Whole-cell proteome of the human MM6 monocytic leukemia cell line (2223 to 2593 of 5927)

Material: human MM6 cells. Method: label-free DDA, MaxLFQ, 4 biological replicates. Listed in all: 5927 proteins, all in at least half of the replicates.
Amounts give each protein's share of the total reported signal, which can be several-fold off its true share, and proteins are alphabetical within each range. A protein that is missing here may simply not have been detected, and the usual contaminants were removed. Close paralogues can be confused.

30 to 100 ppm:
Protein AATF (AATF); 3-ketoacyl-CoA thiolase, peroxisomal (ACAA1); Acyl-coenzyme A thioesterase 13 (ACOT13); Adhesion G protein-coupled receptor E5 (ADGRE5); Adhesion G protein-coupled receptor L2 (ADGRL2); Adipose-secreted signaling protein (ADISSP); ATPase family gene 2 protein homolog A (AFG2A); Arf-GAP domain and FG repeat-containing protein 1 (AGFG1); Glycogen debranching enzyme (AGL); A-kinase anchor protein 1, mitochondrial (AKAP1); A-kinase anchor protein 8 (AKAP8); Delta-aminolevulinic acid dehydratase (ALAD); Aldehyde dehydrogenase X, mitochondrial (ALDH1B1); Aldehyde dehydrogenase family 3 member A2 (ALDH3A2); Nucleic acid dioxygenase ALKBH1 (ALKBH1); Anaphase-promoting complex subunit 1 (ANAPC1); Serine/threonine-protein phosphatase 6 regulatory ankyrin repeat subunit B (ANKRD44); Anillin (ANLN); AP-2 complex subunit sigma (AP2S1); AP-3 complex subunit mu-1 (AP3M1); AP-3 complex subunit sigma-1 (AP3S1); ADP-ribosylation factor GTPase-activating protein 1 (ARFGAP1).
Rho GTPase-activating protein 35 (ARHGAP35); E3 ubiquitin-protein ligase ARIH1 (ARIH1); Armadillo repeat-containing protein 1 (ARMC1); Actin-related protein 2/3 complex subunit 1A (ARPC1A); Histone chaperone ASF1B (ASF1B); Argininosuccinate synthase (ASS1); ATP synthase peripheral stalk subunit F6, mitochondrial (ATP5PF); Renin receptor (ATP6AP2); V-type proton ATPase subunit d 1 (ATP6V0D1); V-type proton ATPase subunit F (ATP6V1F); Apoptosis regulator BAX (BAX); Branched-chain-amino-acid aminotransferase, mitochondrial (BCAT2); 2-oxoisovalerate dehydrogenase subunit alpha, mitochondrial (BCKDHA); Bridging integrator 2 (BIN2); Bromodomain-containing protein 2 (BRD2); BRO1 domain-containing protein BROX (BROX); Bone marrow stromal antigen 2 (BST2); Calcium/calmodulin-dependent protein kinase type 1 (CAMK1); Calcium/calmodulin-dependent protein kinase type II subunit delta (CAMK2D); Calcium/calmodulin-dependent protein kinase type II subunit gamma (CAMK2G); Probable cysteine--tRNA ligase, mitochondrial (CARS2); Caspase-3 (CASP3).
Cystathionine beta-synthase (CBS); Chromobox protein homolog 1 (CBX1); E3 SUMO-protein ligase CBX4 (CBX4); Girdin (CCDC88A); CD63 antigen (CD63); Cyclin-dependent kinase 8 (CDK8); CCAAT/enhancer-binding protein alpha (CEBPA); Centrosome-associated protein 350 (CEP350); Centrosomal protein 43 (CEP43); Mitochondrial intermembrane space import and assembly protein 40 (CHCHD4); Chromodomain-helicase-DNA-binding protein 2 (CHD2); Charged multivesicular body protein 7 (CHMP7); CDGSH iron-sulfur domain-containing protein 1 (CISD1); Cytoskeleton-associated protein 2 (CKAP2); ATP-dependent Clp protease proteolytic subunit, mitochondrial (CLPP); CCR4-NOT transcription complex subunit 9 (CNOT9); Coilin (COIL); COP9 signalosome complex subunit 6 (COPS6); COP9 signalosome complex subunit 7b (COPS7B); Protein CREG1 (CREG1); Crk-like protein (CRKL); Rootletin (CROCC).
Casein kinase I isoform alpha (CSNK1A1/CSNK1A1L); Casein kinase I isoform delta (CSNK1D); Casein kinase II subunit alpha' (CSNK2A2); Cysteine and glycine-rich protein 1 (CSRP1); Cleavage stimulation factor subunit 1 (CSTF1); Transcriptional repressor CTCF (CTCF); CTD small phosphatase-like protein 2 (CTDSPL2); Cullin-4B (CUL4B); CWF19-like protein 1 (CWF19L1); NADPH oxidase 2 (CYBB); DDB1- and CUL4-associated factor 13 (DCAF13); mRNA-decapping enzyme 1A (DCP1A); DCN1-like protein 1 (DCUN1D1); Probable ATP-dependent RNA helicase DDX10 (DDX10); Probable ATP-dependent RNA helicase DDX41 (DDX41); Probable ATP-dependent RNA helicase DDX52 (DDX52); Diacylglycerol kinase zeta (DGKZ); Pre-mRNA-splicing factor ATP-dependent RNA helicase PRP16 (DHX38); ATP-dependent RNA helicase DHX8 (DHX8); Disco-interacting protein 2 homolog B (DIP2B); Deoxynucleotidyltransferase terminal-interacting protein 2 (DNTTIP2); Dolichol-phosphate mannosyltransferase subunit 1 (DPM1).
Dipeptidyl peptidase 9 (DPP9); Early endosome antigen 1 (EEA1); Egl nine homolog 1 (EGLN1); EH domain-containing protein 4 (EHD4); Translation initiation factor eIF2B subunit delta (EIF2B4); Translation initiation factor eIF2B subunit epsilon (EIF2B5); Ribosomal RNA small subunit methyltransferase NEP1 (EMG1); Echinoderm microtubule-associated protein-like 3 (EML3); Epoxide hydrolase 1 (EPHX1); Endoplasmic reticulum aminopeptidase 1 (ERAP1); Exocyst complex component 1 (EXOC1); Exocyst complex component 7 (EXOC7); Exosome complex component RRP41 (EXOSC4); Acyl-CoA 6-desaturase (FADS2); FYVE, RhoGEF and PH domain-containing protein 3 (FGD3); Protein farnesyltransferase subunit beta (FNTB); Focadhesin (FOCAD); Forkhead box protein K1 (FOXK1); Protein FRG1 (FRG1); Lysosomal acid glucosylceramidase (GBA1); Glutaryl-CoA dehydrogenase, mitochondrial (GCDH); ADP-ribosylation factor-binding protein GGA2 (GGA2).
Glucose-induced degradation protein 8 homolog (GID8); DNA replication complex GINS protein PSF3 (GINS3); ARF GTPase-activating protein GIT1 (GIT1); Alpha-galactosidase A (GLA); Cytokine-like nuclear factor N-PAC (GLYR1); Guanine nucleotide-binding protein G(q) subunit alpha (GNAQ); Guanine nucleotide-binding protein G(I)/G(S)/G(T) subunit beta-2 (GNB2); Bifunctional UDP-N-acetylglucosamine 2-epimerase/N-acetylmannosamine kinase (GNE); Guanine nucleotide-binding protein-like 3-like protein (GNL3L); Dihydroxyacetone phosphate acyltransferase (GNPAT); N-acetylglucosamine-6-sulfatase (GNS); Golgi-associated PDZ and coiled-coil motif-containing protein (GOPC); G patch domain-containing protein 4 (GPATCH4); G-patch domain and KOW motifs-containing protein (GPKOW); General transcription factor 3C polypeptide 4 (GTF3C4); Gametocyte-specific factor 1 (GTSF1); Glycogenin-1 (GYG1); Very-long-chain (3R)-3-hydroxyacyl-CoA dehydratase 3 (HACD3); Hydroxyacylglutathione hydrolase, mitochondrial (HAGH); Haloacid dehalogenase-like hydrolase domain-containing 5 (HDHD5); Histamine N-methyltransferase (HNMT); Hsp70-binding protein 1 (HSPBP1).
Intercellular adhesion molecule 3 (ICAM3); Isocitrate dehydrogenase [NAD] subunit gamma, mitochondrial (IDH3G); Immunoglobulin-binding protein 1 (IGBP1); NF-kappa-B essential modulator (IKBKG); Integrator complex subunit 1 (INTS1); Integrator complex subunit 13 (INTS13); Importin-11 (IPO11); Iron-responsive element-binding protein 2 (IREB2); Pre-mRNA-splicing factor ISY1 homolog (ISY1); Integrin alpha-6 (ITGA6); Influenza virus NS1A-binding protein (IVNS1ABP); Kelch-like ECH-associated protein 1 (KEAP1); Histone-lysine N-methyltransferase 2C (KMT2C); Protein KRI1 homolog (KRI1); Serine beta-lactamase-like protein LACTB, mitochondrial (LACTB); Ragulator complex protein LAMTOR1 (LAMTOR1); La-related protein 4B (LARP4B); La-related protein 7 (LARP7); Ribosomal biogenesis protein LAS1L (LAS1L); Lymphocyte cytosolic protein 2 (LCP2); LEM domain-containing protein 2 (LEMD2); RNA polymerase-associated protein LEO1 (LEO1).
LIM domain and actin-binding protein 1 (LIMA1); LIM domain-containing protein 2 (LIMD2); Leucyl-cystinyl aminopeptidase (LNPEP); Lipopolysaccharide-responsive and beige-like anchor protein (LRBA); DISP complex protein LRCH3 (LRCH3); Leucine-rich repeat and calponin homology domain-containing protein 4 (LRCH4); Leucine-rich repeat flightless-interacting protein 2 (LRRFIP2); U6 snRNA-associated Sm-like protein LSm7 (LSM7); Protein LTV1 homolog (LTV1); Lysosomal-trafficking regulator (LYST); Transcription factor MafG (MAFG); Dolichyl-diphosphooligosaccharide--protein glycosyltransferase subunit MAGT1 (MAGT1); m-AAA protease-interacting protein 1, mitochondrial (MAIP1); MAP7 domain-containing protein 3 (MAP7D3); MAP kinase-activated protein kinase 3 (MAPKAPK3); Homeobox protein Meis1 (MEIS1); N(6)-adenosine-methyltransferase catalytic subunit METTL3 (METTL3); Microfibrillar-associated protein 1 (MFAP1); Major facilitator superfamily domain-containing protein 10 (MFSD10); Melanoma inhibitory activity protein 2 (MIA2); DNA-3-methyladenine glycosylase (MPG); 55 kDa erythrocyte membrane protein (MPP1).
Large ribosomal subunit protein uL13m (MRPL13); Large ribosomal subunit protein uL14m (MRPL14); Large ribosomal subunit protein uL15m (MRPL15); Large ribosomal subunit protein bL19m (MRPL19); Large ribosomal subunit protein mL39 (MRPL39); Large ribosomal subunit protein mL43 (MRPL43); Large ribosomal subunit protein mL45 (MRPL45); Large ribosomal subunit protein mL50 (MRPL50); Large ribosomal subunit protein mL53 (MRPL53); Large ribosomal subunit protein mL63 (MRPL57); Small ribosomal subunit protein bS16m (MRPS16); Large ribosomal subunit protein mL65 (MRPS30); Phosphatidylinositol-3,5-bisphosphate 3-phosphatase MTMR6 (MTMR6); Major vault protein (MVP); MYG1 exonuclease (MYG1); Unconventional myosin-Va (MYO5A); NEDD8-activating enzyme E1 regulatory subunit (NAE1); Condensin-2 complex subunit D3 (NCAPD3); Nuclear receptor coactivator 5 (NCOA5); Protein NDRG3 (NDRG3); NADH dehydrogenase [ubiquinone] 1 alpha subcomplex subunit 10, mitochondrial (NDUFA10); NADH dehydrogenase [ubiquinone] 1 alpha subcomplex assembly factor 2 (NDUFAF2).
NADH dehydrogenase [ubiquinone] iron-sulfur protein 6, mitochondrial (NDUFS6); NEDD8 ubiquitin like modifier (NEDD8); Neudesin (NENF); NHL repeat-containing protein 2 (NHLRC2); H/ACA ribonucleoprotein complex subunit 2 (NHP2); Protein Niban 2 (NIBAN2); Neurolysin, mitochondrial (NLN); 60S ribosomal export protein NMD3 (NMD3); N-myc-interactor (NMI); RNA-binding protein NOB1 (NOB1); Nucleolar protein 11 (NOL11); Cancer-related nucleoside-triphosphatase (NTPCR); Oxidized purine nucleoside triphosphate hydrolase (NUDT1); Nuclear pore complex protein Nup88 (NUP88); Nucleolar and spindle-associated protein 1 (NUSAP1); Nuclear valosin-containing protein-like (NVL); Oxysterol-binding protein-related protein 8 (OSBPL8); p21-activated protein kinase-interacting protein 1 (PAK1IP1); Poly(A)-specific ribonuclease PARN (PARN); Lymphokine-activated killer T-cell-originated protein kinase (PBK); Propionyl-CoA carboxylase alpha chain, mitochondrial (PCCA); Propionyl-CoA carboxylase beta chain, mitochondrial (PCCB).
Choline-phosphate cytidylyltransferase A (PCYT1A); Phosducin-like protein 3 (PDCL3); Protein pelota homolog (PELO); Proline-, glutamic acid- and leucine-rich protein 1 (PELP1); Membrane-associated progesterone receptor component 2 (PGRMC2); PHD finger protein 3 (PHF3); PHD and RING finger domain-containing protein 1 (PHRF1); Phosphatidylinositol 4-kinase alpha (PI4KA); GPI-anchor transamidase component PIGT (PIGT); Phosphoinositide 3-kinase adapter protein 1 (PIK3AP1); Phosphatidylinositol 4,5-bisphosphate 3-kinase catalytic subunit gamma isoform (PIK3CG); Phosphoinositide 3-kinase regulatory subunit 4 (PIK3R4); Pirin (PIR); DNA polymerase alpha catalytic subunit (POLA1); DNA polymerase alpha subunit B (POLA2); DNA polymerase epsilon subunit 3 (POLE3); DNA-directed RNA polymerases I and III subunit RPAC2 (POLR1D); DNA-directed RNA polymerase II subunit RPB3 (POLR2C); DNA-directed RNA polymerases I, II, and III subunit RPABC1 (POLR2E); Suppressor of SWI4 1 homolog (PPAN); Liprin-alpha-1 (PPFIA1); Protein phosphatase methylesterase 1 (PPME1).
Protein phosphatase 1 regulatory subunit 14B (PPP1R14B); Neurabin-2 (PPP1R9B); DNA primase small subunit (PRIM1); DNA primase large subunit (PRIM2); cAMP-dependent protein kinase catalytic subunit beta (PRKACB); Protein kinase C beta type (PRKCB); Interferon-inducible double-stranded RNA-dependent protein kinase activator A (PRKRA); Serine/threonine-protein kinase PRP4 homolog (PRP4K); Phosphoribosyl pyrophosphate synthase-associated protein 2 (PRPSAP2); Proteasome inhibitor PI31 subunit (PSMF1); Phosphoserine phosphatase (PSPH); Prostaglandin E synthase 2 (PTGES2); Prostacyclin synthase (PTGIS); Tyrosine-protein phosphatase non-receptor type 12 (PTPN12); Pseudouridylate synthase 7 homolog (PUS7); Periodic tryptophan protein 1 homolog (PWP1); Queuosine 5'-phosphate N-glycosylase/hydrolase (QNG1); Nicotinate-nucleotide pyrophosphorylase [carboxylating] (QPRT); Transcriptional regulator QRICH1 (QRICH1); Rab11 family-interacting protein 1 (RAB11FIP1); Ras-related protein Rab-3D (RAB3D); Ras-related protein Ral-A (RALA).
Ran-binding protein 3 (RANBP3); Pre-mRNA-splicing factor RBM22 (RBM22); RNA-binding protein 34 (RBM34); REST corepressor 1 (RCOR1); RNA exonuclease 4 (REXO4); Man(5)GlcNAc(2)-PP-dolichol translocation protein RFT1 (RFT1); Chaperone Ric-8A (RIC8A); Regulator of MON1-CCZ1 complex (RMC1); E3 ubiquitin-protein ligase RING2 (RNF2); RING finger protein 214 (RNF214); Protein XRP2 (RP2); Ribosome production factor 2 homolog (RPF2); Ribonuclease P protein subunit p30 (RPP30); Ribosomal protein eS27-like (RPS27L); Regulatory-associated protein of mTOR (RPTOR); RRP15-like protein (RRP15); Ribosomal RNA-processing protein 7 homolog A (RRP7A); Remodeling and spacing factor 1 (RSF1); RNA 3'-terminal phosphate cyclase (RTCA); Replication termination factor 2 (RTF2); Protein strawberry notch homolog 1 (SBNO1); Protein SCAF11 (SCAF11).
SR-related and CTD-associated factor 4 (SCAF4); Secretory carrier-associated membrane protein 1 (SCAMP1); 45 kDa calcium-binding protein (SDF4); Protein transport protein Sec23A (SEC23A); Protein transport protein Sec24B (SEC24B); Translocation protein SEC62 (SEC62); Selenoprotein H (SELENOH); Selenide, water dikinase 1 (SEPHS1); Endophilin-A2 (SH3GL1); Shootin-1 (SHTN1); Superkiller complex protein 2 (SKIC2); Mitochondrial 2-oxoglutarate/malate carrier protein (SLC25A11); Mitochondrial thiamine pyrophosphate carrier (SLC25A19); Small acidic protein (SMAP); SWI/SNF-related matrix-associated actin-dependent regulator of chromatin subfamily B member 1 (SMARCB1); Small nuclear ribonucleoprotein F (SNRPF); Sorting nexin-12 (SNX12); Sterol O-acyltransferase 1 (SOAT1); Kinetochore protein Spc24 (SPC24); Msx2-interacting protein (SPEN); Maspardin (SPG21); 28S rRNA (uridine-N(3))-methyltransferase (SPOUT1).
Translocon-associated protein subunit gamma (SSR3); Signal transducing adapter molecule 1 (STAM); Spermatid perinuclear RNA-binding protein (STRBP); Syntaxin-4 (STX4); SUN domain-containing protein 2 (SUN2); Surfeit locus protein 6 (SURF6); Synapse-associated protein 1 (SYAP1); Synaptophysin-like protein 1 (SYPL1); Transforming acidic coiled-coil-containing protein 1 (TACC1); Tax1-binding protein 1 (TAX1BP1); TBC1 domain family member 4 (TBC1D4); Telomere length regulation protein TEL2 homolog (TELO2); Tuftelin-interacting protein 11 (TFIP11); THO complex subunit 1 (THOC1); THO complex subunit 3 (THOC3); THO complex subunit 5 (THOC5); tRNA (guanine(6)-N(2))-methyltransferase THUMP3 (THUMPD3); Cytotoxic granule associated RNA binding protein TIA1 (TIA1); Mitochondrial import inner membrane translocase subunit Tim10 (TIMM10); Mitochondrial import inner membrane translocase subunit Tim8 A (TIMM8A); Complex I assembly factor TIMMDC1, mitochondrial (TIMMDC1); Thymidine kinase (TK1).
Serine/threonine-protein kinase tousled-like 2 (TLK2); Transmembrane emp24 domain-containing protein 3 (TMED3); Transmembrane emp24 domain-containing protein 5 (TMED5); Transmembrane emp24 domain-containing protein 7 (TMED7/TICAM2); Mitochondrial import receptor subunit TOM22 homolog (TOMM22); Trafficking protein particle complex subunit 3 (TRAPPC3); Activating signal cointegrator 1 (TRIP4); tRNA (guanine(27)-N(2))-dimethyltransferase (TRMT1L); tRNA (adenine(58)-N(1))-methyltransferase non-catalytic subunit TRM6 (TRMT6); Tumor susceptibility gene 101 protein (TSG101); Thiosulfate sulfurtransferase (TST); Tetratricopeptide repeat protein 4 (TTC4); Gamma-tubulin complex component 2 (TUBGCP2); Gamma-taxilin (TXLNG); NEDD8-activating enzyme E1 catalytic subunit (UBA3); Ubiquitin-conjugating enzyme E2 Q1 (UBE2Q1); Ubiquitin-conjugating enzyme E2 S (UBE2S); Cytochrome b-c1 complex subunit 7 (UQCRB); Ubiquitin carboxyl-terminal hydrolase 11 (USP11); Ubiquitin carboxyl-terminal hydrolase 19 (USP19); Ubiquitin carboxyl-terminal hydrolase 4 (USP4); Ubiquitin carboxyl-terminal hydrolase 47 (USP47).
Ubiquitin carboxyl-terminal hydrolase 48 (USP48); Ubiquitin carboxyl-terminal hydrolase 8 (USP8); U3 small nucleolar RNA-associated protein 4 homolog (UTP4); Vesicle-associated membrane protein 7 (VAMP7); Protein virilizer homolog (VIRMA); Vacuolar protein sorting-associated protein 11 homolog (VPS11); Vacuolar protein sorting-associated protein 26B (VPS26B); WD repeat-containing protein 18 (WDR18); WD repeat-containing protein 26 (WDR26); WD repeat-containing protein 74 (WDR74); WAS/WASL-interacting protein family member 1 (WIPF1); Bifunctional 3'-5' exonuclease/ATP-dependent helicase WRN (WRN); ATPase WRNIP1 (WRNIP1); Exportin-4 (XPO4); Zinc finger CCCH domain-containing protein 14 (ZC3H14); Zinc finger C3HC-type protein 1 (ZC3HC1); Zinc finger CCHC domain-containing protein 8 (ZCCHC8); MYND-type zinc finger-containing chromatin reader ZMYND8 (ZMYND8); Zinc finger protein 143 (ZNF143).